## GLYMA_04G020300 Plastocyanin in Glycine max [I1JSY7]

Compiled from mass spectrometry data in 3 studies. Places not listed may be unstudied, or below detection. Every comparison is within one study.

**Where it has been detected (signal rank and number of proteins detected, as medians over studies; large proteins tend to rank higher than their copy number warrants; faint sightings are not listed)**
- leaf | #65 of 1800 (3 studies, 48 to 120)
- leaf (Glycine max with Tetranychus urticae) | #49 of 840 (1 study)

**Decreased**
- low phosphate vs high phosphate — first trifoliate leaves of soybean (Williams 82) seedlings grown hydroponically — 1.7× (n=3)